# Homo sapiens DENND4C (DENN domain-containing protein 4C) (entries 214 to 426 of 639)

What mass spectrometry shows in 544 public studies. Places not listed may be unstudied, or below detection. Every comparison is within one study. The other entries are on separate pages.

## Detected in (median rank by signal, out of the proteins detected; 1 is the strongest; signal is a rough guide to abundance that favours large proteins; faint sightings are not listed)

jejunal enteroids | rank 3500 of 6700 (1 study)
metastatic pancreatic ductal adenocarcinoma tumor | rank 3500 of 7000 (1 study)
HAP1 cells | rank 3600 of 7100 (10 studies, middle half 3100 to 4400)
neural stem cells | rank 3900 of 8400 (2 studies, 3200 to 4600)
OPM-2 cells | rank 3800 of 8100 (1 study)
lung endothelial cells | rank 3900 of 8500 (1 study)
NB4 cells | rank 3300 of 6000 (1 study)
iPSC-derived cardiomyocytes | rank 4000 of 8800 (2 studies, 3400 to 4600)
A549-ACE2 cells (Homo sapiens with Severe acute respiratory syndrome-related coronavirus) | rank 3200 of 5700 (1 study)
GAMG cells | rank 3600 of 7000 (2 studies, 3300 to 3900)
kidney cortex | rank 3400 of 6200 (1 study)
H441 cells | rank 3800 of 7700 (2 studies, 3000 to 4700)
ovarian tumor | rank 3700 of 7300 (3 studies, 3100 to 4000)
Huh7 cells | rank 3900 of 8200 (5 studies, 2500 to 5400)
gingival fibroblasts (Homo sapiens with Human alphaherpesvirus 1) | rank 3100 of 5200 (1 study)
hepatic stellate cells | rank 3500 of 6400 (1 study)
LM3 cells | rank 3200 of 5300 (1 study)
HMC3 cells | rank 3900 of 8200 (1 study)
HEK293T cells | rank 3700 of 7200 (19 studies, middle half 2600 to 4100)
BE(2)-C cells | rank 3800 of 7400 (1 study)
A2780 cells | rank 3800 of 7600 (2 studies, 3700 to 3900)
SNU-423 cells | rank 3600 of 6600 (1 study)
NIH:OVCAR-3 cells | rank 3100 of 4900 (1 study)
cardiac endothelial cells | rank 4000 of 8400 (1 study)
aortic endothelial cells | rank 4100 of 8600 (1 study)
A375 cells | rank 3600 of 6500 (8 studies, middle half 2900 to 4000)
bladder cancer cell lines | rank 3100 of 4900 (1 study)
MCF10A cells | rank 3800 of 7200 (5 studies, 2500 to 5000)
medulloblastoma | rank 3900 of 7700 (2 studies, 3500 to 4300)
ovarian carcinoma | rank 3000 of 4400 (1 study)
A375R cells | rank 3400 of 5600 (1 study)
kidney endothelial cells | rank 4100 of 8500 (1 study)
RCC4 cells | rank 3600 of 6300 (1 study)
colon mucosa | rank 3200 of 4900 (1 study)
BJ-5ta cells | rank 3600 of 6400 (1 study)
left ventricle | rank 3500 of 6100 (2 studies, 3500 to 3600)
LP-1 cells | rank 4100 of 8100 (1 study)
kidney | rank 3300 of 5200 (2 studies, 2500 to 4000)
SKOV3-IP1 cells | rank 3600 of 6300 (1 study)
prefrontal cortex | rank 4200 of 8500 (1 study)
endothelial colony forming cells | rank 4200 of 8300 (1 study)
iPSC-derived cardiac cells | rank 3800 of 6800 (1 study)
kidney tubules | rank 3200 of 5000 (1 study)
jejunal mucosa | rank 3700 of 6400 (1 study)
LS174T cells | rank 3600 of 6000 (1 study)
Flp-In T-REx 293 cells | rank 4200 of 8300 (1 study)
bone marrow plasma cells | rank 3600 of 5900 (1 study)
left atrium | rank 3400 of 5300 (1 study)
luminal progenitor cells | rank 3500 of 5800 (1 study)
fibroblasts (Homo sapiens with Human betaherpesvirus 5) | rank 3900 of 6900 (1 study)
adrenal gland | rank 3900 of 6900 (2 studies, 3800 to 4000)
retinal pigment epithelium | rank 3900 of 7100 (1 study)
COR-L24 cells | rank 4300 of 8500 (1 study)
temporal cortex | rank 3400 of 5300 (1 study)
Flp-In 293 cells | rank 4100 of 7700 (1 study)
coronary artery endothelial cells | rank 3300 of 4800 (1 study)
SK-MEL-2 cells | rank 3800 of 6600 (1 study)
Ishikawa cells | rank 3900 of 6800 (1 study)
cultured cancer cells | rank 4300 of 8300 (1 study)
SH-SY5Y cells | rank 4400 of 8700 (7 studies, 2400 to 5300)
medulloblastoma tumor | rank 4400 of 8300 (1 study)
cardiac organoids | rank 3900 of 6600 (1 study)
Hep3B2.1-7 cells | rank 3900 of 6600 (1 study)
HepG2 cells | rank 4300 of 7800 (11 studies, middle half 3900 to 5100)
iPSC-derived midbrain progenitor cells | rank 4000 of 6700 (1 study)
HT-1080 cells | rank 4500 of 8500 (2 studies, 3700 to 5200)
umbilical vein endothelial cells | rank 3800 of 6200 (2 studies, 3700 to 4000)
HEK293 cells | rank 4200 of 7400 (18 studies, middle half 3500 to 4500)
HEL92.1.7 cells | rank 3700 of 5800 (1 study)
HT-29 cells | rank 4600 of 9100 (3 studies, 2600 to 4900)
cholangiocytes | rank 4200 of 7500 (1 study)
embryoid bodies | rank 4100 of 7200 (1 study)
induced pluripotent stem cells | rank 4300 of 7800 (8 studies, middle half 4200 to 4900)
Merkel cell carcinoma xenograft tumor (Homo sapiens with Mus musculus) | rank 5000 of 11000 (1 study)
iPSC-derived myoblasts | rank 3700 of 5700 (1 study)
fibroblasts (Homo sapiens with human cytomegalovirus) | rank 4000 of 6600 (1 study)
trophectoderm-like cells | rank 4600 of 8600 (1 study)
myocardium | rank 3800 of 6000 (1 study)
exocrine pancreas parenchyma | rank 3800 of 5900 (1 study)
A431 cells | rank 4400 of 8000 (2 studies, 3800 to 5100)
KM12C cells | rank 4100 of 6800 (1 study)
Ewing sarcoma xenograft tumors (Homo sapiens with Mus musculus) | rank 3700 of 5600 (1 study)
Mast97 cells | rank 4600 of 8700 (1 study)
SaOS-2 cells | rank 4100 of 7000 (1 study)
OECM-1 cells | rank 4100 of 6700 (1 study)
brain | rank 4000 of 6300 (1 study)
SK-N-BE(2) cells | rank 4000 of 6600 (2 studies, 2800 to 5300)
OV231 cells | rank 4200 of 7200 (1 study)
22Rv1 cells | rank 4100 of 6700 (3 studies, 2400 to 4600)
skin organoid epidermis | rank 4200 of 7100 (1 study)
prostate cancer cells | rank 4900 of 9600 (1 study)
N/TERT-1 keratinocytes | rank 4200 of 6900 (1 study)
KYSE-270 cells | rank 4600 of 8300 (1 study)
MOLT-4 cells | rank 3800 of 5600 (2 studies, 3400 to 4200)
Jurkat cells | rank 4400 of 7500 (5 studies, 1200 to 4900)
SUM159PT cells | rank 4300 of 7200 (1 study)
HEL cells | rank 3800 of 5500 (1 study)
mobilized peripheral blood CD34+ cells | rank 4700 of 8300 (1 study)
HaCaT cells (Homo sapiens with Human alphaherpesvirus 1) | rank 4200 of 6600 (1 study)
KCNR cells | rank 4900 of 8700 (1 study)
IMR-90 cells | rank 4500 of 7500 (1 study)
EGI-1 cells | rank 4000 of 5800 (1 study)
Huh7 cells (Homo sapiens with MERS coronavirus) | rank 4300 of 6900 (1 study)
iPSC-derived neuronal cells | rank 4600 of 7600 (1 study)
SD-1 cells | rank 4000 of 5700 (1 study)
melanoma | rank 4500 of 7400 (2 studies, 4000 to 5100)
iPSC-derived endothelial cells | rank 4300 of 6700 (1 study)
HaCaT cells | rank 5000 of 9000 (2 studies, 4600 to 5400)
articular chondrocytes | rank 4500 of 7200 (1 study)
NCI-H2030 cells | rank 4200 of 6200 (1 study)
TT cells | rank 4800 of 8100 (1 study)
HUVEC-CS cells | rank 4100 of 5900 (1 study)
synovial fibroblasts | rank 4100 of 6000 (1 study)
LX-2 cells | rank 4500 of 7300 (2 studies, 4200 to 4800)
BT-474 cells | rank 4500 of 7300 (2 studies, 2900 to 6200)
PANC-1 cells | rank 4600 of 7500 (2 studies, 3300 to 5900)
MM.1S cells | rank 4400 of 7000 (3 studies, 2000 to 4800)
MD55A3 cells | rank 4700 of 7700 (1 study)
Ewing sarcoma cells | rank 4600 of 7300 (1 study)
SW620 cells | rank 4600 of 7300 (2 studies, 4300 to 4900)
U1 cells (Homo sapiens with Human immunodeficiency virus 1) | rank 4300 of 6400 (1 study)
U2OS cells | rank 4800 of 7800 (6 studies, 2600 to 5800)
THP-1 cells | rank 4200 of 6000 (3 studies, 1900 to 4500)
MAST109 cells | rank 5100 of 8700 (1 study)
SW480 cells | rank 4900 of 7900 (5 studies, 3100 to 5600)
H460 cells | rank 4500 of 6500 (1 study)
EA.hy926 cells | rank 5000 of 7900 (2 studies, 4400 to 5500)
T-REx-293 cells | rank 4900 of 7100 (2 studies, 3500 to 6200)
HEK293 Flp-In cells | rank 5400 of 8400 (1 study)
iPSC-derived neural cells | rank 5400 of 8300 (1 study)
leukemic stem/progenitor cells | rank 5300 of 7800 (1 study)
cerebral organoids | rank 5300 of 7500 (3 studies, 1900 to 5400)
SU.86.86 cells | rank 5400 of 7900 (1 study)
BLM cells | rank 5400 of 7700 (1 study)
iPSC-derived dopaminergic neurons | rank 5900 of 8800 (1 study)

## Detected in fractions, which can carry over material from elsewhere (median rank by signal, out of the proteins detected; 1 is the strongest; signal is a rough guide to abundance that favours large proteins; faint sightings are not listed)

naive pluripotent stem cells, chromatin | rank 1100 of 5600 (1 study)

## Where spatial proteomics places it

cytosol | NCI-H1568 cells, NCI-H2009 cells, NCI-H727 cells, SGBS preadipocytes, A549 cells

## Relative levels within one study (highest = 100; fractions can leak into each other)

kidney cancer cell lines 100, large intestine cancer cell lines 68, prostate cancer cell lines 65, stomach cancer cell lines 63, down to autonomic ganglia cancer cell lines 33
SUM149PT cells 100, BT-20 cells 69, MCF7 cells 57, HCC1419 cells 55, down to HCC38 cells 44
liver sinusoidal endothelial cells 100, Kupffer cells 48, hepatic stellate cells 40, hepatocytes 21
HT-29 cells 100, RKO cells 92, induced pluripotent stem cells 57
UT-7 cells 100, NB4 cells 19, HEL92.1.7 cells 13, SD-1 cells 12, down to Kasumi-1 cells 1
SK-MEL-1 cells 100, A375 cells 91, SH-4 cells 69, G-361 cells 64, down to SK-MEL-3 cells 36
PEER cells 100, BE-13 cells 96, TALL-104 cells 82, COG-LL-356h cells 73, down to NALM-6 cells 25
COR-L24 cells 100, KYSE-270 cells 82, TT cells 68, SU.86.86 cells 42
HEK293T cells 100, RPE1 cells 82, HCT116 cells 54, U2OS cells 49
HPAC cells 100, MIA PaCa-2 cells 38, AsPC-1 cells 36, SW1990 cells 24, down to PANC-1 cells 9
fractions of neural stem cells: cytosol 100, whole 86, nucleus 43
fractions of HEK293T cells: REEP5-positive ER membrane vesicles 100, whole 80, microsomes 51

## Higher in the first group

EBV infection (14 days) vs uninfected — primary B cells isolated from human peripheral blood and cultured — 1.3-fold (n=3)
EBV infection (28 days) vs uninfected — primary B cells isolated from human peripheral blood and cultured — 1.4-fold (n=3)
conversion into adipocyte-like cells vs non-converted fibroblasts — normal human dermal fibroblasts cultured in vitro — 5.2-fold (n=6)
rosiglitazone vs solvent control — adipocytes differentiated in culture from stromal vascular fraction cells of human subcutaneous adipose tissue — 1.6-fold (n=7)
gefitinib-resistant HCC827/GR vs parental HCC827 — human HCC827 lung adenocarcinoma cells — 1.5-fold (n=3)
MG132 (from 2 h after infection) vs no MG132, in vaccinia virus infection at 12 h — human HFFF-TERT fibroblasts — 4.6-fold (n=3)
25 µM mitragynine (24 h) vs DMSO vehicle — human HT-29 colorectal adenocarcinoma cells — 1.7-fold (n=5)
50 µM mitragynine (24 h) vs DMSO vehicle — human HT-29 colorectal adenocarcinoma cells — 2.2-fold (n=5)
induced hepatocytes vs iPSCs, both control — induced hepatocytes differentiated from human iPSCs in culture vs human induced pluripotent stem cells — 1.9-fold (n=5)
day 4 vs day 0 of neuronal differentiation — H9 human embryonic stem cells differentiating into induced neurons by NGN2 induction — 1.4-fold (n=2)
day 17 of differentiation vs day 0 — human induced pluripotent stem cells differentiated into keratinocytes in culture — 1.8-fold (n=5)
basal-out suspension culture vs Matrigel culture, both in differentiation medium for 6 days — human jejunal enteroids derived from adult stem cells — 2-fold (n=4)
chronic BRAF-inhibitor resistant vs parental, both DMSO-treated — human K029A melanoma cells — 1.5-fold (n=3)
hepatocellular carcinoma tumor vs adjacent non-tumor tissue — liver tissue from patients with hepatocellular carcinoma — 1.8-fold (n=124)
hepatocellular carcinoma tumor vs adjacent non-tumorous liver — immune cell-depleted cell pellets (tumor, hepatocyte and stromal cells) from liver tissue of patients with hepatocellular carcinoma — 1.5-fold (n=29)
large cell neuroendocrine carcinoma vs adenocarcinoma — early-stage non-small cell lung cancer tumours — 1.4-fold (n=10)
M2a vs M1 polarization, both in 2D culture — human macrophages cultured on type I collagen — 4-fold (n=2)
M2a vs M1 polarization, both in 3D collagen gel — human macrophages cultured on type I collagen — 4.3-fold (n=2)
palbociclib (7 days) vs DMSO, in serum-containing medium — human MDA-MB-231 breast cancer cells — 1.3-fold (n=2)
radioresistant vs parental (radiosensitive) — human MDA-MB-231 triple-negative breast cancer cells — 2.2-fold (n=3)
day 3 vs day 0 of neuronal induction, 2D culture — human ReNcell neural stem cells differentiated into neurons — 1.4-fold (n=2)
day 8 vs day 0 of neuronal induction, 2D culture — human ReNcell neural stem cells differentiated into neurons — 1.6-fold (n=2)
day 18 vs day 0 of neuronal induction, 2D culture — human ReNcell neural stem cells differentiated into neurons — 1.4-fold (n=2)
differentiated vs undifferentiated, wild type — human SH-SY5Y neuroblastoma cells — 1.9-fold (n=3)
Sertoli cell only syndrome vs obstructive azoospermia with normal spermatogenesis — formalin-fixed paraffin-embedded testis biopsies from men with azoospermia — 4.8-fold (n=9)
40 nM bis-HTE-dd-cGAMP for 18 h vs untreated — human THP-1 monocytic cells — 1.6-fold (n=4)
PMA-differentiated M0 macrophages vs undifferentiated THP-1 monocytes — PMA-differentiated human THP-1 macrophages vs human THP-1 cells — 1.7-fold (n=3)
2% DMSO vs N2B27 medium without DMSO — human naive pluripotent stem cells differentiated in 2D culture toward trophectoderm — 1.6-fold

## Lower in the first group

NS1 G184R vs NS1 G184 virus (dsRNA-binding mutant, F103/M106 background) — human A549 cells — 1.5-fold (n=6)
EBV infection (2 days) vs uninfected — primary B cells isolated from human peripheral blood and cultured — 1.8-fold (n=3)
EBV infection (4 days) vs uninfected — primary B cells isolated from human peripheral blood and cultured — 1.4-fold (n=3)
cortical organoids (IDMA medium) vs undifferentiated iPSCs — 10-week cortical organoids differentiated from human induced pluripotent stem cells vs human induced pluripotent stem cells (UCLiOO017-A-1 line) — 2.5-fold (n=3)
cortical organoids (BrainPhys medium) vs undifferentiated iPSCs — 10-week cortical organoids differentiated from human induced pluripotent stem cells vs human induced pluripotent stem cells (UCLiOO017-A-1 line) — 2.8-fold (n=3)
invasive carcinoma vs FOXJ1-negative epithelium — laser-microdissected epithelial cells from human fallopian tube lesions and high-grade serous carcinoma — 1.8-fold (n=6)
Alzheimer's disease (Braak 4-6) vs non-demented controls (Braak 0-3) — frontal cortex tissue homogenates from human donors — 1.5-fold (n=30)
cerebral amyloid angiopathy vs non-demented controls (Braak 0-3) — frontal cortex tissue homogenates from human donors — 1.6-fold (n=5)
indisulam (24 h) vs DMSO — human HCT116 cells — 1.8-fold (n=6)
FLAG-UPF3A overexpression vs wild type — human HEK293 cells — quantified only in wild type (n=4)
cysteine-free medium vs complete medium (24 h) — human HEK293T cells — 1.5-fold (n=4)
MG132 vs DMSO in cysteine-free medium — human HEK293T cells — 1.7-fold (n=4)
vaccinia virus 6 h vs 18 h mock — human HFFF-TERT fibroblasts — 2.2-fold (n=3)
vaccinia virus 8 h vs 18 h mock — human HFFF-TERT fibroblasts — 2.3-fold (n=3)
vaccinia virus vs mock, both with AraC for 6 h — human HFFF-TERT fibroblasts — 2.2-fold (n=3)
DMAG-17 (3 days) vs untreated — proliferative early-passage human IMR90 lung fibroblasts — 1.7-fold (n=3)
day 8 vs day 0 of neuronal differentiation — H9 human embryonic stem cells differentiating into induced neurons by NGN2 induction — 1.3-fold (n=2)
day 10 vs day 0 of neuronal differentiation — H9 human embryonic stem cells differentiating into induced neurons by NGN2 induction — 1.8-fold (n=2)
day 12 vs day 0 of neuronal differentiation — H9 human embryonic stem cells differentiating into induced neurons by NGN2 induction — 2.2-fold (n=2)
day 7 of neuronal induction vs undifferentiated iPSCs — human iPSC-derived cells carrying doxycycline-inducible NGN2, cultured feeder-free — 1.8-fold (n=3)
day 14 of neuronal induction vs undifferentiated iPSCs — human iPSC-derived cells carrying doxycycline-inducible NGN2, cultured feeder-free — 1.7-fold (n=3)
iPSC 201B7 vs parental dermal fibroblasts — human induced pluripotent stem cells 201B7 vs human dermal fibroblasts HDF1388 in culture — 1.9-fold (n=3)
lesional vs non-lesional skin of psoriasis patients — laser-microdissected inner epidermis (excluding stratum corneum) of human skin biopsies — 1.5-fold (n=8)
lesional psoriasis skin vs healthy control skin — laser-microdissected inner epidermis (excluding stratum corneum) of human skin biopsies — 1.7-fold (n=8)
day 7 of neuronal differentiation vs undifferentiated iPSCs — human KOLF2.1J iPSCs differentiated into neurons in culture — 2.6-fold (n=5)
day 7 of differentiation vs day 0 iPSCs — human Ff-I01 iPSCs differentiated into hepatocyte-like cells in 2D culture — 2.2-fold (n=3)
day 9 of differentiation vs day 0 iPSCs — human Ff-I01 iPSCs differentiated into hepatocyte-like cells in 2D culture — 1.4-fold (n=3)
PUM2 siRNA vs non-targeting siRNA — human KGN granulosa tumor cells — 1.6-fold (n=3)
vvDD-IL15 vaccinia virus infection vs mock — human PANC-1 pancreatic carcinoma cells — 1.7-fold (n=4)
vvDD-IL2 vaccinia virus infection vs mock — human PANC-1 pancreatic carcinoma cells — 1.6-fold (n=4)
5 uM brequinar (24 h) vs DMSO — human PaTu-8988T pancreatic cancer cells — 1.4-fold (n=3)
palbociclib alone (enlarged) vs palbociclib plus Torin1 for 6 days — human RPE1 cells arrested in G1 with palbociclib — 1.5-fold (n=3)
10 µM TBBPA vs DMSO (8 days) — in vitro differentiated human SGBS adipocytes — 1.7-fold (n=4)
DYRK1A inhibitor SM13797 (2 h) vs DMSO — human THP-1 cells — 4.1-fold (n=3)
DYRK1A inhibitor SM13797 (12 h) vs DMSO — human THP-1 cells — 5.3-fold (n=3)
DYRK1A inhibitor SM13797 (24 h) vs DMSO — human THP-1 cells — 4.9-fold (n=3)